BCOR-associated proteins immunoprecipitated from human retinoblastoma cell lines

BCOR (BCL-6 corepressor) is the gene most often mutated in retinoblastoma after RB1, and its mutation is linked to more aggressive tumours. Here BCOR was immunoprecipitated from low-passage human retinoblastoma cell lines and compared with control IgG pull-downs to find its binding partners. BCOR is known as a scaffold of the non-canonical Polycomb repressive complex 1.1 (ncPRC1.1), which monoubiquitinates histone H2A at CpG-rich gene promoters.

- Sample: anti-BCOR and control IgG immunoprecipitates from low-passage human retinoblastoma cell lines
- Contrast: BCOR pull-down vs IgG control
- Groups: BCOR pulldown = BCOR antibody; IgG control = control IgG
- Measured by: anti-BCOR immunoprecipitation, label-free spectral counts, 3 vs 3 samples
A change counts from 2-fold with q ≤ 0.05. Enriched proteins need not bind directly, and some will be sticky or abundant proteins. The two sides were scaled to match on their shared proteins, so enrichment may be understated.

Of 1163 proteins compared, 15 were enriched.

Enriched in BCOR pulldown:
gene	protein id	fold	q
ZNF787	Q6DD87	22x	0.03
PLK1	P53350	14x	0.04

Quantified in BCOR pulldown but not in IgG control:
symbol	protein id	replicates detected
BCOR	Q6W2J9	3/3
KDM2B	Q8NHM5	3/3
USP7	Q93009	3/3
TRIM2	Q9C040	3/3
MIDEAS	Q6PJG2	3/3
RASAL2	Q9UJF2	3/3
RALGAPB	Q86X10	3/3
PML	P29590	3/3
DSN1	Q9H410	3/3
PCM1	Q15154	3/3
PCGF1	Q9BSM1	3/3
MIS12	Q9H081	3/3
RNF2	Q99496	3/3

The bait co-purifies with the core ncPRC1.1 subunits KDM2B, PCGF1 and RNF2 (RING1B), together with USP7, a deubiquitinase known to associate with this complex. Other enriched proteins include MIDEAS, a scaffold of the mitotic deacetylase complex, the kinetochore proteins MIS12 and DSN1, and the mitotic kinase PLK1. These are binding partners in a pull-down, not a measure of their abundance in the cells.